NP-40 solubility of pre-existing proteins in human K562 cells immediately after 44°C heat shock versus mock shock [1-247 of 495]

K562 cells were heated to 44°C for 10 minutes, a dose that does not kill them, or kept at 37°C as a mock, and harvested straight away. Lysis in the mild detergent NP-40 with removal of insoluble material keeps only soluble proteins, so a protein that is lower after heat has partly aggregated. SILAC labelling restricts the comparison to proteins made before the medium switch, 90 minutes before the shock.

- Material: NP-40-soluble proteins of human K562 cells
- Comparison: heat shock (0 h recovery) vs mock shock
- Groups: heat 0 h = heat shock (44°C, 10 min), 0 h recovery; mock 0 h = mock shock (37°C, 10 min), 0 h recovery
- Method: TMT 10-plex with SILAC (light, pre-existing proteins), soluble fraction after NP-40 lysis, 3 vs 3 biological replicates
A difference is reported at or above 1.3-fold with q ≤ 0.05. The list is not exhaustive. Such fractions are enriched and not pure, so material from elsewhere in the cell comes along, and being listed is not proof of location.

Of 5383 proteins tested, 21 were higher and 474 lower in “heat 0 h” than in “mock 0 h”.

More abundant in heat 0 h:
Symbol	Protein	Factor	Replicates agreeing	q
RPS27A	Ubiquitin-ribosomal protein eS31 fusion protein	1.9x	3/3	0.02
SLC6A8	Sodium- and chloride-dependent creatine transporter 1	1.8x	3/3	0.05
TARBP1	tRNA (guanosine(18)-2'-O)-methyltransferase TARBP1	1.8x	3/3	0.02
SLC20A1	Sodium-dependent phosphate transporter 1	1.6x	2/2	0.05
QSOX1	Sulfhydryl oxidase 1	1.6x	3/3	0.04
ZCCHC3	Zinc finger CCHC domain-containing protein 3	1.5x	3/3	0.04
THG1L	Probable tRNA(His) guanylyltransferase	1.4x	3/3	0.04
SYPL1	Synaptophysin-like protein 1	1.4x	2/2	0.02
UBA52	Ubiquitin-60S ribosomal protein L40	1.4x	3/3	0.006
ADAM9	ADAM9 protein	1.4x	3/3	0.04
SLC7A1	High affinity cationic amino acid transporter 1	1.3x	3/3	0.03
ETHE1	Persulfide dioxygenase ETHE1, mitochondrial	1.3x	3/3	0.02
EXOSC7	Exosome complex component RRP42	1.3x	3/3	0.01
METTL5	Methyltransferase-like protein 5	1.3x	3/3	0.004
DPP8	Dipeptidyl peptidase 8	1.3x	3/3	0.02
RPS16	Small ribosomal subunit protein uS9	1.3x	3/3	0.009
RPS4X	Small ribosomal subunit protein eS4, X isoform	1.3x	3/3	0.04
FUNDC2	FUN14 domain-containing protein 2	1.3x	3/3	0.04
PRDX4	Peroxiredoxin-4	1.3x	3/3	0.008
NEK9	Serine/threonine-protein kinase Nek9	1.3x	3/3	0.02
HEXB	Beta-hexosaminidase subunit beta	1.3x	3/3	0.01

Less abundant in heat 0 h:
Symbol	Description	Factor	Replicates agreeing	q
DNMT3B	DNA (cytosine-5)-methyltransferase 3B	6x	2/2	0.02
ELF2	ETS-related transcription factor Elf-2	4.9x	2/2	0.004
PCGF5	Polycomb group RING finger protein 5	3.4x	2/2	0.008
TRAF3IP2	E3 ubiquitin ligase TRAF3IP2	3.3x	2/2	0.0009
HELLS	Helicase, lymphoid-specific, isoform CRA_b	3.3x	3/3	0.002
SCML2	Sex comb on midleg-like protein 2	3.3x	3/3	0.005
TONSL	Tonsoku-like protein	3.2x	2/2	0.04
NOM1	Nucleolar MIF4G domain-containing protein 1	3.1x	3/3	0.003
ZGPAT	Zinc finger CCCH-type with G patch domain-containing protein	2.9x	3/3	0.03
HNRNPH2	Heterogeneous nuclear ribonucleoprotein H2	2.8x	3/3	0.01
BEND3	BEN domain-containing protein 3	2.7x	2/2	0.01
PHF20L1	PHD finger protein 20-like protein 1	2.7x	2/2	0.006
HPF1	Histone PARylation factor 1	2.7x	3/3	0.001
GTF2I	General transcription factor II-I	2.6x	3/3	0.002
TARDBP	TAR DNA-binding protein 43	2.6x	3/3	0.0005
NOP9	Nucleolar protein 9	2.6x	3/3	0.005
RBM5	RNA-binding protein 5	2.6x	3/3	0.005
DAXX	Death domain-associated protein 6	2.5x	3/3	0.001
CHD8	Chromodomain-helicase-DNA-binding protein 8	2.5x	2/2	0.02
SLX9	Ribosome biogenesis protein SLX9 homolog	2.5x	2/2	0.002
NGDN	Neuroguidin	2.5x	2/2	0.02
EYA3	Eyes absent homolog	2.5x	3/3	0.005
BAZ1A	Bromodomain adjacent to zinc finger domain protein 1A	2.5x	3/3	0.0008
ARID3A	AT-rich interactive domain-containing protein 3A	2.4x	3/3	0.0006
UBN2	Ubinuclein-2	2.4x	3/3	0.001
EXOSC10	Exosome complex component 10	2.4x	3/3	0.005
DCUN1D5	DCN1-like protein	2.4x	3/3	0.001
WRN	Bifunctional 3'-5' exonuclease/ATP-dependent helicase WRN	2.3x	3/3	0.0006
NKRF	NF-kappa-B-repressing factor	2.3x	3/3	0.003
BRD4	Bromodomain-containing protein 4	2.3x	3/3	0.001
MATR3	Matrin-3	2.3x	3/3	0.0006
PRPF6	Pre-mRNA-processing factor 6	2.3x	3/3	0.0005
HMG20B	SWI/SNF-related matrix-associated actin-dependent regulator of chromatin subfamily E member 1-related	2.3x	3/3	0.008
UHRF1	E3 ubiquitin-protein ligase UHRF1	2.3x	3/3	0.006
KIF4A	Chromosome-associated kinesin KIF4A	2.3x	3/3	0.001
SMARCE1	SWI/SNF-related matrix-associated actin-dependent regulator of chromatin subfamily E member 1	2.3x	3/3	0.002
UBTF	Nucleolar transcription factor 1	2.3x	3/3	0.001
MMS22L	Protein MMS22-like	2.2x	2/2	0.04
CDK11B	Cyclin-dependent kinase 11B	2.2x	3/3	0.003
NOC4L	Nucleolar complex protein 4 homolog	2.2x	3/3	0.002
TIMELESS	Protein timeless homolog	2.2x	3/3	0.02
SENP3	Protein SENP3-EIF4A1	2.2x	2/2	0.02
ZMYM4	Zinc finger MYM-type protein 4	2.2x	3/3	0.003
MAFG	Transcription factor MafG	2.2x	2/2	0.02
GTF3C1	General transcription factor 3C polypeptide 1	2.2x	3/3	0.0009
HNRNPA0	Heterogeneous nuclear ribonucleoprotein A0	2.2x	3/3	0.0005
LIG3	DNA ligase 3	2.2x	3/3	0.0009
SMARCD2	SMARCD2 protein	2.1x	3/3	0.002
RRP1	Ribosomal RNA processing protein 1 homolog A	2.1x	3/3	0.0009
KAT8	Histone acetyltransferase KAT8	2.1x	3/3	0.009
PDS5A	Sister chromatid cohesion protein PDS5 homolog A	2.1x	3/3	0.0005
RBM15	Putative RNA-binding protein 15	2.1x	3/3	0.0005
MEN1	Menin	2.1x	3/3	0.007
REXO1	RNA exonuclease 1 homolog	2.1x	3/3	0.004
PPM1G	Protein phosphatase 1G	2.1x	3/3	0.0005
ELL	RNA polymerase II elongation factor ELL	2.1x	3/3	0.002
HMG20A	High mobility group protein 20A	2.1x	3/3	0.01
CTNNBL1	Beta-catenin-like protein 1	2x	3/3	0.003
GTF3C3	General transcription factor 3C polypeptide 3	2x	3/3	0.004
RAD18	E3 ubiquitin-protein ligase RAD18	2x	3/3	0.001
MBTD1	MBT domain-containing protein 1	2x	3/3	0.002
PUM3	Pumilio homolog 3	2x	3/3	0.009
NFRKB	Nuclear factor related to kappa-B-binding protein	2x	2/2	0.02
TCEB3	Transcription elongation factor B (SIII), polypeptide 3 (110kDa, elongin A), isoform CRA_a	2x	3/3	0.0006
PARP1	Poly [ADP-ribose] polymerase 1	2x	3/3	0.0005
CTR9	RNA polymerase-associated protein CTR9 homolog	2x	3/3	0.001
KIN	DNA/RNA-binding protein KIN17	2x	3/3	0.0008
HIRA	Protein HIRA	2x	3/3	0.001
PAF1	RNA polymerase II-associated factor 1 homolog	2x	3/3	0.001
BAZ2A	Bromodomain adjacent to zinc finger domain protein 2A	2x	3/3	0.01
PIAS4	E3 SUMO-protein ligase PIAS4	2x	2/2	0.01
CDC7	Cell division cycle 7-related protein kinase	2x	2/2	0.03
CWC22	Pre-mRNA-splicing factor CWC22 homolog	2x	3/3	0.006
TRIM24	Transcription intermediary factor 1-alpha	2x	3/3	0.002
SRBD1	S1 RNA-binding domain-containing protein 1	2x	3/3	0.01
QSER1	Glutamine and serine-rich protein 1	2x	3/3	0.01
FEN1	Flap endonuclease 1	2x	3/3	0.001
NELFCD	Negative elongation factor C/D	2x	3/3	0.001
SETD1A	Histone-lysine N-methyltransferase SETD1A	2x	3/3	0.004
ESF1	ESF1 homolog	2x	3/3	0.003
NELFA	Negative elongation factor A	1.9x	3/3	0.002
PRC1	Protein regulator of cytokinesis 1	1.9x	3/3	0.009
SMARCA4	SWI/SNF-related matrix-associated actin-dependent regulator of chromatin subfamily A member 4	1.9x	3/3	0.0008
SMARCC2	SWI/SNF complex subunit SMARCC2	1.9x	3/3	0.0005
PCF11	Pre-mRNA cleavage complex 2 protein Pcf11	1.9x	3/3	0.002
NOP14	Nucleolar protein 14	1.9x	3/3	0.007
DDX50	ATP-dependent RNA helicase DDX50	1.9x	3/3	0.002
ARID3B	AT-rich interactive domain-containing protein 3B	1.9x	2/2	0.006
RBM14	RNA-binding protein 14	1.9x	3/3	0.0005
HNRNPH3	Heterogeneous nuclear ribonucleoprotein H3	1.9x	3/3	0.0005
SMARCC1	SWI/SNF complex subunit SMARCC1	1.9x	3/3	0.0008
TAF4	Transcription initiation factor TFIID subunit 4	1.9x	3/3	0.01
ABT1	Activator of basal transcription 1	1.9x	3/3	0.004
C19ORF47	Chromosome 19 open reading frame 47	1.9x	2/2	0.02
ZNF318	Zinc finger protein 318	1.9x	3/3	0.009
PRAME	Melanoma antigen preferentially expressed in tumors	1.9x	3/3	0.02
SUGP2	SURP and G-patch domain-containing protein 2	1.9x	3/3	0.006
USP11	Ubiquitin carboxyl-terminal hydrolase 11	1.9x	3/3	0.009
NIPBL	Nipped-B-like protein	1.9x	3/3	0.0006
CLP1	Polyribonucleotide 5'-hydroxyl-kinase Clp1	1.9x	3/3	0.002
CHD7	Chromodomain-helicase-DNA-binding protein 7	1.9x	3/3	0.005
INTS12	Integrator complex subunit 12	1.9x	3/3	0.002
XPC	DNA repair protein complementing XP-C cells	1.9x	3/3	0.002
NONO	Non-POU domain-containing octamer-binding protein	1.9x	3/3	0.0005
DDX42	ATP-dependent RNA helicase DDX42	1.9x	3/3	0.001
SATB2	DNA-binding protein SATB	1.9x	3/3	0.002
SMARCB1	SWI/SNF-related matrix-associated actin-dependent regulator of chromatin subfamily B member 1	1.9x	3/3	0.006
USP48	Ubiquitin carboxyl-terminal hydrolase 48	1.9x	3/3	0.0008
UTP25	U3 small nucleolar RNA-associated protein 25 homolog	1.9x	3/3	0.006
HTATSF1	17S U2 SnRNP complex component HTATSF1	1.8x	3/3	0.0005
MGA	MAX gene-associated protein	1.8x	3/3	0.005
NPAT	Protein NPAT	1.8x	2/2	0.02
UTP20	Small subunit processome component 20 homolog	1.8x	3/3	0.0008
LAS1L	Ribosomal biogenesis protein LAS1L	1.8x	3/3	0.005
SMARCA5	SWI/SNF-related matrix-associated actin-dependent regulator of chromatin subfamily A member 5	1.8x	3/3	0.0006
RBM19	Probable RNA-binding protein 19	1.8x	3/3	0.03
CCDC71L	Coiled-coil domain-containing protein 71L	1.8x	2/2	0.03
SKP2	S-phase kinase-associated protein 2	1.8x	3/3	0.004
SMARCA2	SWI/SNF-related matrix-associated actin-dependent regulator of chromatin subfamily A member 2	1.8x	3/3	0.001
TAF6	Transcription initiation factor TFIID subunit 6	1.8x	3/3	0.02
TUT1	Speckle targeted PIP5K1A-regulated poly(A) polymerase	1.8x	2/2	0.03
SNIP1	Smad nuclear-interacting protein 1	1.8x	3/3	0.008
ZMYM3	Zinc finger MYM-type protein 3	1.8x	3/3	0.008
CDC73	Parafibromin	1.8x	3/3	0.0008
AKAP17A	A-kinase anchor protein 17A	1.8x	3/3	0.01
LIN54	Protein lin-54 homolog	1.8x	3/3	0.008
CBFA2T3	Protein CBFA2T3	1.8x	3/3	0.003
CHD1	Chromodomain-helicase-DNA-binding protein 1	1.8x	3/3	0.03
MLF2	Myeloid leukemia factor 2	1.8x	2/2	0.01
ZC3H11A	Zinc finger CCCH domain-containing protein 11A	1.8x	3/3	0.003
TASOR	Protein TASOR	1.8x	2/2	0.04
TOP3A	DNA topoisomerase 3-alpha	1.8x	3/3	0.02
GATAD2B	Transcriptional repressor p66-beta	1.8x	3/3	0.001
NOL9	Polynucleotide 5'-hydroxyl-kinase NOL9	1.8x	3/3	0.01
HNRNPM	Heterogeneous nuclear ribonucleoprotein M	1.8x	3/3	0.0005
OGFR	Opioid growth factor receptor	1.8x	3/3	0.002
GPATCH4	G patch domain-containing protein 4	1.8x	3/3	0.01
CHD4	Chromodomain-helicase-DNA-binding protein 4	1.8x	3/3	0.0008
ZNHIT6	Box C/D snoRNA protein 1	1.8x	3/3	0.003
DDX41	Probable ATP-dependent RNA helicase DDX41	1.8x	3/3	0.001
POLB	DNA polymerase beta	1.8x	3/3	0.002
RCOR3	REST corepressor 3	1.8x	3/3	0.001
SETD2	Histone-lysine N-methyltransferase SETD2	1.8x	3/3	0.002
PUS1	tRNA pseudouridine synthase	1.8x	3/3	0.007
PRORP	Mitochondrial ribonuclease P catalytic subunit	1.8x	3/3	0.03
PDCD11	Protein RRP5 homolog	1.8x	3/3	0.02
EZH2	Histone-lysine N-methyltransferase EZH2	1.8x	3/3	0.001
KIFC1	Kinesin-like protein KIFC1	1.8x	3/3	0.001
RAVER1	Ribonucleoprotein PTB-binding 1	1.8x	3/3	0.002
PCGF1	Polycomb group RING finger protein 1	1.8x	2/2	0.02
URB1	Nucleolar pre-ribosomal-associated protein 1	1.7x	3/3	0.003
NCBP3	Nuclear cap-binding protein subunit 3	1.7x	3/3	0.001
TRNAU1AP	tRNA selenocysteine 1-associated protein 1	1.7x	3/3	0.008
MCRS1	Microspherule protein 1	1.7x	3/3	0.009
KLF16	Krueppel-like factor 16	1.7x	3/3	0.01
ARID2	AT-rich interactive domain-containing protein 2	1.7x	3/3	0.007
TOPBP1	DNA topoisomerase 2-binding protein 1	1.7x	3/3	0.002
CLK3	Dual-specificity protein kinase CLK3	1.7x	3/3	0.02
RBM12B	RNA-binding protein 12B	1.7x	3/3	0.002
SHPRH	E3 ubiquitin-protein ligase SHPRH	1.7x	2/2	0.04
RING1	E3 ubiquitin-protein ligase RING1	1.7x	3/3	0.007
FOXK2	Forkhead box protein K2	1.7x	3/3	0.02
PHF10	PHD finger protein 10	1.7x	3/3	0.01
MSH6	DNA mismatch repair protein Msh6	1.7x	3/3	0.0005
INTS1	Integrator complex subunit 1	1.7x	3/3	0.001
RNF40	E3 ubiquitin-protein ligase BRE1B	1.7x	3/3	0.0008
HMCES	Embryonic stem cell-specific 5-hydroxymethylcytosine-binding protein	1.7x	3/3	0.005
XRCC5	X-ray repair cross-complementing protein 5	1.7x	3/3	0.0008
RXRB	Retinoic acid receptor RXR-beta	1.7x	2/2	0.04
IRF2BPL	Probable E3 ubiquitin-protein ligase IRF2BPL	1.7x	3/3	0.003
ARID1A	AT-rich interactive domain-containing protein 1A	1.7x	3/3	0.002
SLIRP	SRA stem-loop-interacting RNA-binding protein, mitochondrial	1.7x	3/3	0.01
FBXO28	F-box only protein 28	1.7x	2/2	0.02
MRPS23	Small ribosomal subunit protein mS23	1.7x	3/3	0.005
GNL3	Guanine nucleotide-binding protein-like 3	1.7x	3/3	0.01
PBRM1	Protein polybromo-1	1.7x	3/3	0.009
RRP1B	Ribosomal RNA processing protein 1 homolog B	1.7x	3/3	0.008
RECQL5	ATP-dependent DNA helicase Q5	1.7x	3/3	0.004
CDC45	Cell division control protein 45 homolog	1.7x	3/3	0.001
PCGF6	Polycomb group RING finger protein 6	1.7x	3/3	0.02
RIF1	Telomere-associated protein RIF1	1.7x	3/3	0.002
ZMYND8	MYND-type zinc finger-containing chromatin reader ZMYND8	1.7x	3/3	0.002
LRWD1	Leucine-rich repeat and WD repeat-containing protein 1	1.7x	3/3	0.002
PRPF31	U4/U6 small nuclear ribonucleoprotein Prp31	1.7x	3/3	0.0007
CHD3	Chromodomain-helicase-DNA-binding protein 3	1.7x	3/3	0.02
NOSIP	Nitric oxide synthase-interacting protein	1.7x	3/3	0.0008
YTHDC1	YTH domain-containing protein 1	1.7x	3/3	0.004
PRPF40A	Pre-mRNA-processing factor 40 homolog A	1.7x	3/3	0.001
PES1	Pescadillo homolog	1.7x	3/3	0.002
H2BC13	Histone H2B type 1-L	1.7x	2/2	0.004
CHD1L	Chromodomain-helicase-DNA-binding protein 1-like	1.7x	3/3	0.007
ADNP	Activity-dependent neuroprotector homeobox protein	1.7x	3/3	0.001
CFAP298-TCP10L	CFAP298-TCP10L readthrough	1.7x	2/2	0.006
XAB2	Pre-mRNA-splicing factor SYF1	1.7x	3/3	0.0007
MLH1	DNA mismatch repair protein Mlh1	1.7x	3/3	0.001
PNKP	Bifunctional polynucleotide phosphatase/kinase	1.7x	3/3	0.003
PPIG	Peptidyl-prolyl cis-trans isomerase G	1.7x	3/3	0.02
SUPT16H	FACT complex subunit SPT16	1.7x	3/3	0.009
MAD1L1	Mitotic spindle assembly checkpoint protein MAD1	1.7x	3/3	0.0007
CHAF1A	Chromatin assembly factor 1 subunit A	1.7x	3/3	0.001
KPNA2	Importin subunit alpha-1	1.7x	3/3	0.0008
KANSL3	KAT8 regulatory NSL complex subunit 3	1.7x	3/3	0.01
U2SURP	U2 snRNP-associated SURP motif-containing protein	1.6x	3/3	0.002
RRP12	RRP12-like protein	1.6x	3/3	0.0009
SPEN	Msx2-interacting protein	1.6x	3/3	0.004
RBM6	RNA-binding protein 6	1.6x	3/3	0.002
TAF6L	TAF6-like RNA polymerase II p300/CBP-associated factor-associated factor 65 kDa subunit 6L	1.6x	3/3	0.01
SMARCAL1	SWI/SNF-related matrix-associated actin-dependent regulator of chromatin subfamily A-like protein 1	1.6x	3/3	0.02
ZBTB33	Transcriptional regulator Kaiso	1.6x	3/3	0.03
TFIP11	Tuftelin-interacting protein 11	1.6x	3/3	0.004
MRPL49	39S ribosomal protein L49, mitochondrial	1.6x	2/2	0.02
RPRD2	Regulation of nuclear pre-mRNA domain-containing protein 2	1.6x	3/3	0.002
QRICH1	Transcriptional regulator QRICH1	1.6x	3/3	0.01
ZFC3H1	Zinc finger C3H1 domain-containing protein	1.6x	3/3	0.009
SON	Protein SON	1.6x	3/3	0.007
POLE	DNA polymerase	1.6x	3/3	0.002
ZNF326	DBIRD complex subunit ZNF326	1.6x	3/3	0.001
CDC5L	Cell division cycle 5-like protein	1.6x	3/3	0.0008
PDCD2	Programmed cell death protein 2	1.6x	3/3	0.002
CCDC85C	Coiled-coil domain-containing protein 85C	1.6x	2/2	0.05
TRIM27	Zinc finger protein RFP	1.6x	3/3	0.02
ANLN	Anillin	1.6x	3/3	0.002
VRK1	Serine/threonine-protein kinase VRK1	1.6x	3/3	0.002
GSE1	Genetic suppressor element 1	1.6x	3/3	0.003
DPF2	Zinc finger protein ubi-d4	1.6x	3/3	0.001
TRIM33	E3 ubiquitin-protein ligase TRIM33	1.6x	3/3	0.001

The losses are dominated by nuclear proteins involved in chromatin, DNA methylation and repair, and transcription, among them DNMT3B, HELLS, PCGF5, SCML2, TONSL, GTF2I, TARDBP and DAXX. This fits the known tendency of disordered, nucleic-acid-binding nuclear proteins to aggregate under heat stress. Increases are few and small, the largest being 1.9-fold for the ubiquitin–ribosomal fusion protein RPS27A.